Proteins co-immunoprecipitated with wild-type IL-23alpha from transfected human cells after UV irradiation, compared with empty-vector controls (rows 1–148 of 297)

Human cells were transfected with the IL-23 alpha subunit (p19) or with an empty vector, UV-irradiated, and IL-23alpha was immunoprecipitated. IL-23alpha is poorly folded and retained in the endoplasmic reticulum until it pairs with the shared beta subunit p40 to form IL-23, a pro-inflammatory cytokine. The wild-type construct carries no photo-crosslinking amino acid, so co-purifying proteins mostly reflect non-covalent association.

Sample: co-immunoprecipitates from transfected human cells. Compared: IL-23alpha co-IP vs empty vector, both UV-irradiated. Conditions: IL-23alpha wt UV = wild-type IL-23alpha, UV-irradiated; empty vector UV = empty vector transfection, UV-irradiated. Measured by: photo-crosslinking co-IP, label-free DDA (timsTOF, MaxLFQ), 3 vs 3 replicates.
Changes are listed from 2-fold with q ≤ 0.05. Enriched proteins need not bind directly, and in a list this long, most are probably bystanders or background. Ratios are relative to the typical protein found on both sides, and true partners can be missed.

Of 1840 proteins compared, 297 were enriched.

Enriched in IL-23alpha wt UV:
  IL23A – Interleukin-23 subunit alpha [Q9NPF7] [2900×]
  SQSTM1 – Sequestosome-1 [Q13501] [480×]
  ZZEF1 – Zinc finger ZZ-type and EF-hand domain-containing protein 1 [O43149] [330×]
  HLA-C – HLA class I histocompatibility antigen, C alpha chain [P10321] [54×]
  UBR2 – E3 ubiquitin-protein ligase UBR2 [Q8IWV8] [52×]
  LAMC1 – Laminin subunit gamma-1 [P11047] [48×]
  PRKCSH – Glucosidase 2 subunit beta [P14314] [41×]
  UGGT2 – UDP-glucose:glycoprotein glucosyltransferase 2 [Q9NYU1] [38×]
  GSN – Gelsolin [P06396] [24×]
  P4HB – Protein disulfide-isomerase [P07237] [22×]
  PSME3 – Proteasome activator complex subunit 3 [P61289] [21×]
  ARPC4 – Actin-related protein 2/3 complex subunit 4 [P59998] [20×]
  EXT2 – Exostosin-2 [Q93063] [19×]
  RANBP9 – Ran-binding protein 9 [Q96S59] [18×]
  PDIA4 – Protein disulfide-isomerase A4 [P13667] [15×]
  HECTD3 – E3 ubiquitin-protein ligase HECTD3 [Q5T447] [14×]
  MYL12A/MYL12B – Myosin regulatory light chain 12A [P19105] [13×]
  TMED10 – Transmembrane emp24 domain-containing protein 10 [P49755] [13×]
  UGGT1 – UDP-glucose:glycoprotein glucosyltransferase 1 [Q9NYU2] [12×]
  TPP2 – Tripeptidyl-peptidase 2 [P29144] [12×]
  TMOD3 – Tropomodulin-3 [Q9NYL9] [12×]
  PLOD3 – Multifunctional procollagen lysine hydroxylase and glycosyltransferase LH3 [O60568] [11×]
  CTSD – Cathepsin D [P07339] [9.8×]
  GLA – Alpha-galactosidase A [P06280] [9.8×]
  PDIA3 – Protein disulfide-isomerase A3 [P30101] [9.1×]
  ACTB – Actin, cytoplasmic 1 [P60709] [9×]
  CCT8 – T-complex protein 1 subunit theta [P50990] [8.4×]
  DNAJB11 – DnaJ homolog subfamily B member 11 [Q9UBS4] [8.1×]
  ACTG1 – Actin, cytoplasmic 2 [P63261] [8.1×]
  PON2 – Serum paraoxonase/arylesterase 2 [Q15165] [8.1×]
  YPEL5 – Protein yippee-like 5 [P62699] [7.8×]
  WDR77 – Methylosome protein WDR77 [Q9BQA1] [7.5×]
  GANAB – Neutral alpha-glucosidase AB [Q14697] [7×]
  CCT2 – T-complex protein 1 subunit beta [P78371] [6.8×]
  TFRC – Transferrin receptor protein 1 [P02786] [6.8×]
  MOB2 – MOB kinase activator 2 [Q70IA6] [6.7×]
  LMAN1 – Protein ERGIC-53 [P49257] [6.6×]
  CAPZA1 – F-actin-capping protein subunit alpha-1 [P52907] [6.5×]
  RCN2 – Reticulocalbin-2 [Q14257] [6.2×]
  EEF1E1 – Eukaryotic translation elongation factor 1 epsilon-1 [O43324] [6.1×]
  CCT7 – T-complex protein 1 subunit eta [Q99832] [5.8×]
  BLOC1S2 – Biogenesis of lysosome-related organelles complex 1 subunit 2 [Q6QNY1] [5.7×]
  LMO7 – LIM domain only protein 7 [Q8WWI1] [5.6×]
  FOXP2 – Forkhead box protein P2 [O15409] [5.5×]
  MKLN1 – Muskelin [Q9UL63] [5.5×]
  SNRPD2 – Small nuclear ribonucleoprotein Sm D2 [P62316] [5.4×]
  GPC3 – Glypican-3 [P51654] [5.3×]
  LGMN – Legumain [Q99538] [5.3×]
  SNRPG/SNRPGP15 – Small nuclear ribonucleoprotein G [P62308] [5.3×]
  ACTN4 – Alpha-actinin-4 [O43707] [5.2×]
  C3 – Complement C3 [P01024] [5.2×]
  WDR1 – WD repeat-containing protein 1 [O75083] [5.1×]
  BOLA2 – BolA-like protein 2 [Q9H3K6] [5.1×]
  EIF4B – Eukaryotic translation initiation factor 4B [P23588] [5.1×]
  CLNS1A – Methylosome subunit pICln [P54105] [5.1×]
  ARPC2 – Actin-related protein 2/3 complex subunit 2 [O15144] [5×]
  SUN1 – SUN domain-containing protein 1 [O94901] [4.8×]
  SNRPD3 – Small nuclear ribonucleoprotein Sm D3 [P62318] [4.8×]
  EIF2AK3 – Eukaryotic translation initiation factor 2-alpha kinase 3 [Q9NZJ5] [4.8×]
  PRKCI – Protein kinase C iota type [P41743] [4.8×]
  MIA3 – Transport and Golgi organization protein 1 homolog [Q5JRA6] [4.8×]
  SRP54 – Signal recognition particle subunit SRP54 [P61011] [4.7×]
  ABLIM1 – Actin-binding LIM protein 1 [O14639] [4.7×]
  SPTBN1 – Spectrin beta chain, non-erythrocytic 1 [Q01082] [4.7×]
  NUDC – Nuclear migration protein nudC [Q9Y266] [4.7×]
  FOXP4 – Forkhead box protein P4 [Q8IVH2] [4.7×]
  TXN – Thioredoxin [P10599] [4.6×]
  CCDC88A – Girdin [Q3V6T2] [4.6×]
  CP – Ceruloplasmin [P00450] [4.6×]
  CEP70 – Centrosomal protein of 70 kDa [Q8NHQ1] [4.6×]
  IVNS1ABP – Influenza virus NS1A-binding protein [Q9Y6Y0] [4.5×]
  CRKL – Crk-like protein [P46109] [4.5×]
  NSF – Vesicle-fusing ATPase [P46459] [4.4×]
  SLC4A1AP – Kanadaptin [Q9BWU0] [4.3×]
  MYO5B – Unconventional myosin-Vb [Q9ULV0] [4.3×]
  KEAP1 – Kelch-like ECH-associated protein 1 [Q14145] [4.3×]
  AIMP1 – Aminoacyl tRNA synthase complex-interacting multifunctional protein 1 [Q12904] [4.3×]
  TOR3A – Torsin-3A [Q9H497] [4.3×]
  PRMT5 – Protein arginine N-methyltransferase 5 [O14744] [4.2×]
  EEF1D – Elongation factor 1-delta [P29692] [4.2×]
  RRM1 – Ribonucleoside-diphosphate reductase large subunit [P23921] [4.2×]
  CAPZB – F-actin-capping protein subunit beta [P47756] [4.2×]
  TXNDC12 – Thioredoxin domain-containing protein 12 [O95881] [4.2×]
  MDH2 – Malate dehydrogenase, mitochondrial [P40926] [4.2×]
  AP3B2 – AP-3 complex subunit beta-2 [Q13367] [4.2×]
  KLC2 – Kinesin light chain 2 [Q9H0B6] [4.2×]
  KLC4 – Kinesin light chain 4 [Q9NSK0] [4.1×]
  HSPA4L – Heat shock 70 kDa protein 4L [O95757] [4.1×]
  UBAC1 – Ubiquitin-associated domain-containing protein 1 [Q9BSL1] [4.1×]
  ARPC1B – Actin-related protein 2/3 complex subunit 1B [O15143] [4.1×]
  THRAP3 – Thyroid hormone receptor-associated protein 3 [Q9Y2W1] [4.1×]
  SPIN1 – Spindlin-1 [Q9Y657] [4×]
  ACTA1/ACTC1/ACTG2/… – Actin, alpha skeletal muscle [P68133] [4×]
  RIOK1 – Serine/threonine-protein kinase RIO1 [Q9BRS2] [4×]
  EIF3L – Eukaryotic translation initiation factor 3 subunit L [Q9Y262] [4×]
  SPTAN1 – Spectrin alpha chain, non-erythrocytic 1 [Q13813] [4×]
  RNGTT – mRNA-capping enzyme [O60942] [4×]
  SNRPE – Small nuclear ribonucleoprotein E [P62304] [3.9×]
  TACC3 – Transforming acidic coiled-coil-containing protein 3 [Q9Y6A5] [3.9×]
  HSPA5 – Endoplasmic reticulum chaperone BiP [P11021] [3.9×]
  ACSM3 – Acyl-coenzyme A synthetase ACSM3, mitochondrial [Q53FZ2] [3.9×]
  ETV6 – Transcription factor ETV6 [P41212] [3.8×]
  RBPMS – RNA-binding protein with multiple splicing [Q93062] [3.8×]
  CAPZA2 – F-actin-capping protein subunit alpha-2 [P47755] [3.8×]
  SLAIN2 – SLAIN motif-containing protein 2 [Q9P270] [3.8×]
  QPCTL – Glutaminyl-peptide cyclotransferase-like protein [Q9NXS2] [3.8×]
  VCP – Transitional endoplasmic reticulum ATPase [P55072] [3.8×]
  DPY19L1 – Protein C-mannosyl-transferase DPY19L1 [Q2PZI1] [3.7×]
  PPM1B – Protein phosphatase 1B [O75688] [3.7×]
  CCT3 – T-complex protein 1 subunit gamma [P49368] [3.7×]
  ERH – Enhancer of rudimentary homolog [P84090] [3.7×]
  PLS3 – Plastin-3 [P13797] [3.7×]
  EEF1G – Elongation factor 1-gamma [P26641] [3.7×]
  SATB2 – DNA-binding protein SATB2 [Q9UPW6] [3.7×]
  DCTN2 – Dynactin subunit 2 [Q13561] [3.7×]
  KLC1 – Kinesin light chain 1 [Q07866] [3.6×]
  BCLAF1 – Bcl-2-associated transcription factor 1 [Q9NYF8] [3.6×]
  RNH1 – Ribonuclease inhibitor [P13489] [3.6×]
  YLPM1 – YLP motif-containing protein 1 [P49750] [3.6×]
  RBM10 – RNA-binding protein 10 [P98175] [3.6×]
  PRPSAP1 – Phosphoribosyl pyrophosphate synthase-associated protein 1 [Q14558] [3.6×]

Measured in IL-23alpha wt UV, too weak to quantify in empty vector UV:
  ECE1 – Endothelin-converting enzyme 1 [P42892] [3/3 replicates]
  SFXN3 – Sideroflexin-3 [Q9BWM7] [3/3 replicates]
  COL6A1 – Collagen alpha-1(VI) chain [P12109] [3/3 replicates]
  ADAM15 – Disintegrin and metalloproteinase domain-containing protein 15 [Q13444] [3/3 replicates]
  LRIG2 – Leucine-rich repeats and immunoglobulin-like domains protein 2 [O94898] [3/3 replicates]
  IKBIP – Inhibitor of nuclear factor kappa-B kinase-interacting protein [Q70UQ0] [3/3 replicates]
  EMILIN2 – EMILIN-2 [Q9BXX0] [3/3 replicates]
  NAGA – Alpha-N-acetylgalactosaminidase [P17050] [3/3 replicates]
  NICOL1 – NELL2-interacting cell ontogeny regulator 1 [Q5BLP8] [3/3 replicates]
  GCSH – Glycine cleavage system H protein, mitochondrial [P23434] [3/3 replicates]
  P3H4 – Endoplasmic reticulum protein SC65 [Q92791] [3/3 replicates]
  TIMM13 – Mitochondrial import inner membrane translocase subunit Tim13 [Q9Y5L4] [3/3 replicates]
  PSAP – Prosaposin [P07602] [3/3 replicates]
  TTC13 – Tetratricopeptide repeat protein 13 [Q8NBP0] [3/3 replicates]
  SCPEP1 – Retinoid-inducible serine carboxypeptidase [Q9HB40] [3/3 replicates]
  PXDN – Peroxidasin homolog [Q92626] [3/3 replicates]
  PDE12 – 2',5'-phosphodiesterase 12 [Q6L8Q7] [3/3 replicates]
  PFN2 – Profilin-2 [P35080] [3/3 replicates]
  FSTL1 – Follistatin-related protein 1 [Q12841] [3/3 replicates]
  NUCB2 – Nucleobindin-2 [P80303] [3/3 replicates]
  CHID1 – Chitinase domain-containing protein 1 [Q9BWS9] [3/3 replicates]
  MYG1 – MYG1 exonuclease [Q9HB07] [3/3 replicates]
  CRTAP – Cartilage-associated protein [O75718] [3/3 replicates]
  IDE – Insulin-degrading enzyme [P14735] [3/3 replicates]
  TAB2 – TGF-beta-activated kinase 1 and MAP3K7-binding protein 2 [Q9NYJ8] [3/3 replicates]
  TXNDC11 – Thioredoxin domain-containing protein 11 [Q6PKC3] [3/3 replicates]
  MAN2B1 – Lysosomal alpha-mannosidase [O00754] [3/3 replicates]

SQSTM1 (p62), ZZEF1 and the E3 ligase UBR2 are among the most strongly enriched proteins, alongside ER quality-control factors such as UGGT1, UGGT2, PRKCSH and the disulfide isomerases P4HB, PDIA4 and PDIA3. Many secretory-pathway and lysosomal proteins, such as prosaposin, alpha-N-acetylgalactosaminidase and lysosomal alpha-mannosidase, were detected only with the bait. Some of these may be co-travelling cargo rather than direct binders. Enrichment is relative to a mock pull-down and does not reflect cellular abundance.